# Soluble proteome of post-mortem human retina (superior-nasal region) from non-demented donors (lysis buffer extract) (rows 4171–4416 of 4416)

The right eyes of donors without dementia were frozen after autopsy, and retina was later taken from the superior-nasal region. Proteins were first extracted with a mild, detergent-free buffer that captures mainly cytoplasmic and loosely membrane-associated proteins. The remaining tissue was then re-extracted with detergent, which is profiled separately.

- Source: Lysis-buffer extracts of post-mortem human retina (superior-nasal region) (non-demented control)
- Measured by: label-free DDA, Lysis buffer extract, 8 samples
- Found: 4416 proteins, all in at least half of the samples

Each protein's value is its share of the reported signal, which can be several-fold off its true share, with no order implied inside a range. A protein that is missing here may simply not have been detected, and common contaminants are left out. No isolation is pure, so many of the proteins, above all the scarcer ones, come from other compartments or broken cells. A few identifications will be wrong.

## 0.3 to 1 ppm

| gene name | annotated in |
| --- | --- |
| A0A1B0GUL7 |  |
| ADGRA1 | membrane |
| ADSS1 | cytoplasm |
| AIG1 | cell membrane |
| AKAP13 | cytoplasm and cytosol |
| AKAP8 | nucleus and nucleolus |
| ANO6 | cell membrane |
| AP3S1 | Golgi and cytoplasmic vesicle membrane |
| ASTN1 | cell membrane and perikaryon |
| ATP6V0A2 | cell membrane and endosome membrane |
| ATXN10 | cytoplasm and perinuclear region |
| AVEN | endomembrane system |
| BDNF | secreted |
| BMI1 | nucleus and cytoplasm |
| BNIP3 | mitochondrion |
| BRSK1 | cytoplasm and nucleus |
| C1orf21 |  |
| C1QB | secreted and cell surface |
| C1QL1 | secreted |
| C1R | secreted and cell surface |
| CAMK2N1 | synapse and cell projection |
| CAMP | secreted and vesicle |
| CD58 | cell membrane |
| CDHR1 | cell membrane |
| CDK14 | cell membrane and cytoplasm |
| CDK5 | cytoplasm and nucleus |
| CDK9 | nucleus and cytoplasm |
| CFD | secreted |
| CFHR3 | secreted |
| CHMP7 | cytoplasm and nucleus |
| CIC | nucleus |
| CLCN3 | early endosome membrane and late endosome membrane |
| CLCN4 | early endosome membrane and late endosome membrane |
| CNK3/IPCEF1 |  |
| COA1 | mitochondrion |
| COL11A1 | secreted and extracellular space |
| COL9A3 | secreted and extracellular space |
| COPG1 | cytoplasm and Golgi |
| COQ6 | mitochondrion and Golgi |
| CPAMD8 | secreted and cell membrane |
| CPB2 | secreted |
| CPNE5 | perikaryon and cell projection |
| CRYGA |  |
| CSNK1D | cytoplasm and nucleus |
| CSTF2T | nucleus |
| CUL1 |  |
| CYTH3 | cytoplasm and cytosol |
| DAAM1 | cytoplasm and cytoskeleton |
| DAB2IP | cytoplasm and cell membrane |
| DDO | peroxisome and cytoplasm |
| DHRS7B | endoplasmic reticulum |
| DNM3 | cytoplasm and cytoskeleton |
| EDNRB | cell membrane |
| EFR3B | cell membrane and cytoplasm |
| EIF2B4 | cytoplasm and cytosol |
| ELN | secreted and extracellular space |
| EMC6 | endoplasmic reticulum |
| ENPP1 | cell membrane and basolateral cell membrane |
| EXOSC7 | nucleus and nucleolus |
| F11R | cell junction and tight junction |
| FABP4 | cytoplasm and nucleus |
| FAF1 | nucleus |
| FAM120C |  |
| FAM174A | membrane |
| FBXL20 | cytoplasm |
| FCGR3A | cell membrane and secreted |
| FIBCD1 | membrane |
| FITM2 | endoplasmic reticulum |
| FLT1 | cell membrane and endosome |
| GABARAP | cytoplasmic vesicle and autophagosome membrane |
| GABARAPL1 | cytoplasmic vesicle and autophagosome |
| GADD45GIP1 | mitochondrion and nucleus |
| GANC |  |
| GATAD2B | nucleus and chromosome |
| GATD1 | secreted and early endosome |
| GOLGA7 | Golgi |
| GOLT1B | Golgi |
| GPALPP1 |  |
| GPR179 | cell membrane and postsynaptic cell membrane |
| GPRASP2 |  |
| GPRC5C | cell membrane and cytoplasmic vesicle membrane |
| GSTA4 | cytoplasm |
| HDAC11 | nucleus |
| HDHD3 |  |
| HGFAC | secreted |
| HSD17B14 | cytoplasm |
| HSD17B7 | endoplasmic reticulum |
| HSPBP1 |  |
| HTR1A | cell membrane and cell projection |
| IGFBP2 | secreted |
| IGHD | secreted and cell membrane |
| IGHV3-74 | secreted and cell membrane |
| IGKV2-29 | secreted and cell membrane |
| IGLV3-21 | secreted and cell membrane |
| IL16 | secreted and cytoplasm |
| INPP5F | membrane and clathrin-coated pit |
| IRF2BP1 | nucleus |
| ITFG2 | lysosome |
| ITIH3 | secreted |
| KCNA1 | cell membrane and membrane |
| KCNQ2 | cell membrane |
| KDM5A | nucleus and nucleolus |
| LIMS1 | cell junction and focal adhesion |
| LMBRD2 | cell membrane |
| LRIG1 | cell membrane |
| LRIT1 | endoplasmic reticulum and cell projection |
| MAN1A2 | Golgi |
| MAN2A1 | Golgi |
| MCTP1 | cytoplasmic vesicle and secretory vesicle |
| MCUR1 | mitochondrion |
| METAP2 | cytoplasm |
| MGRN1 | early endosome and cytoplasm |
| MPDU1 | membrane |
| MRGBP | nucleus |
| MRPL20 | mitochondrion |
| MRPS23 | mitochondrion |
| MRRF | mitochondrion |
| MTMR1 | cell membrane and cytoplasm |
| MYADM | membrane |
| NAALAD2 | cell membrane |
| NDUFAF1 | mitochondrion |
| NELL2 | secreted |
| NFYC | nucleus |
| NIPBL | nucleus and chromosome |
| NME2P1 |  |
| NOLC1 | nucleus and nucleolus |
| NOP58 | nucleus and nucleolus |
| NR2C2AP | nucleus |
| NRXN2 | presynaptic cell membrane |
| NXNL1 | cell projection and cilium |
| ODR4 | membrane |
| ORMDL1 | endoplasmic reticulum |
| OXA1L | mitochondrion |
| P2RX7 | cell membrane |
| PAAF1 |  |
| PAK3 | cytoplasm |
| PDCL3 | cytoplasm and perinuclear region |
| PDE4DIP | Golgi and cytoplasm |
| PDGFRB | cell membrane and cytoplasmic vesicle |
| PELO | cytoplasm |
| PEX7 | cytoplasm and cytosol |
| PHACTR4 | cytoplasm and cell projection |
| PIP5K1C | cell membrane and endomembrane system |
| PNPLA8 | endoplasmic reticulum and mitochondrion |
| POTEJ |  |
| PPFIA1 | cytoplasm and cell cortex |
| PPIE | nucleus |
| PPP1R12B | cytoplasm and cytoskeleton |
| PPP1R1C | cytoplasm |
| PRCD | cell projection and cilium |
| PSEN1 | endoplasmic reticulum and Golgi |
| PTGR3 | peroxisome |
| PTGS1 | microsome membrane and endoplasmic reticulum |
| PTP4A2 | cell membrane and early endosome |
| PTPRU | cell junction and cell membrane |
| PVR | cell membrane and secreted |
| RAB27A | membrane and melanosome |
| RAB2B | cell membrane and endoplasmic reticulum |
| RAB32 | mitochondrion and cytoplasmic vesicle |
| RBFOX2 | nucleus and cytoplasm |
| RDH8 | membrane |
| RGS10 | cytoplasm and cytosol |
| RGS12 | nucleus and cytoplasm |
| RNASE4 | secreted |
| RPIA |  |
| RPP25 | nucleus and nucleolus |
| RSU1 |  |
| RTL8A |  |
| S100A2 |  |
| SAMD14 |  |
| SCAMP2 | Golgi and recycling endosome membrane |
| SEC11C | endoplasmic reticulum |
| SELENOP | secreted |
| SEMA3B | secreted and endoplasmic reticulum |
| SFN | cytoplasm and nucleus |
| SFXN5 | mitochondrion |
| SH3BP5L |  |
| SLAIN2 | cytoplasm and cytoskeleton |
| SLC25A10 | mitochondrion |
| SLC25A29 | mitochondrion |
| SLC30A1 | cell membrane and basolateral cell membrane |
| SLC5A3 | apical cell membrane and basolateral cell membrane |
| SLC5A6 | cell membrane and apical cell membrane |
| SSBP2 | nucleus |
| SSBP3 | nucleus |
| STAC2 | cytoplasm and cytosol |
| STMN2 | cytoplasm and perinuclear region |
| TARS3 | cytoplasm and nucleus |
| TBCC | cytoplasm |
| TECTB | cell membrane and secreted |
| THBS4 | endoplasmic reticulum and sarcoplasmic reticulum |
| TIMM22 | mitochondrion |
| TIMM23 | mitochondrion |
| TIMP1 | secreted |
| TM7SF2 | microsome membrane and endoplasmic reticulum |
| TMCO1 | endoplasmic reticulum and Golgi |
| TMEM114 | cell junction and tight junction |
| TMEM143 | membrane |
| TMEM9B | lysosome and early endosome membrane |
| TNFAIP8L3 | cytoplasm and cell membrane |
| TNPO2 | cytoplasm and nucleus |
| TNRC6B | cytoplasm and p-body |
| TNS2 | cell junction and focal adhesion |
| TNS3 | cell junction and focal adhesion |
| TNXB | secreted and extracellular space |
| TOMM5 | mitochondrion |
| TSPAN15 | cell membrane and late endosome membrane |
| TSPYL4 |  |
| TTLL12 | cytoplasm and midbody |
| U2AF1 | nucleus |
| UBB | cytoplasm and nucleus |
| UBE2B | cell membrane and nucleus |
| UBE2E2 |  |
| UBE4B | cytoplasm and nucleus |
| URM1 | cytoplasm |
| USP8 | cytoplasm and nucleus |
| USP9X | cytoplasm and cytosol |
| VMA12 | cytoplasmic vesicle and copi-coated vesicle membrane |
| VPS37A | late endosome membrane and nucleus |
| WLS | Golgi and cytoplasmic vesicle membrane |
| XRN2 | nucleus and nucleolus |
| YIPF6 | Golgi |
| ZNF512 | nucleus |

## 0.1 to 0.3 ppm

| gene | annotated in |
| --- | --- |
| CARD19 | nucleus and endoplasmic reticulum |
| CTNNAL1 | cytoplasm and cytoskeleton |
| DNAJC10 | endoplasmic reticulum |
| DNAJC12 | cytoplasm |
| ENTPD3 | cell membrane |
| FAM117B |  |
| FHL2 | cytoplasm and nucleus |
| JAGN1 | endoplasmic reticulum |
| LMTK2 | membrane |
| MYL1 |  |
| MYL3 |  |
| NRP2 | membrane and secreted |
| NT5DC2 | cytoplasm |
| NYAP2 |  |
| PLPPR3 | membrane |
| PNMA8B |  |
| RAB3GAP2 | cytoplasm and endoplasmic reticulum |
| SPHK1 | cytoplasm and nucleus |
| TM9SF4 | membrane and Golgi |
| TSPAN14 | cell membrane |
| TYRO3 | cell membrane |
| VRK1 | nucleus and cytoplasm |

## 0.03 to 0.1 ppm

| gene name | annotated in |
| --- | --- |
| MVK | cytoplasm and peroxisome |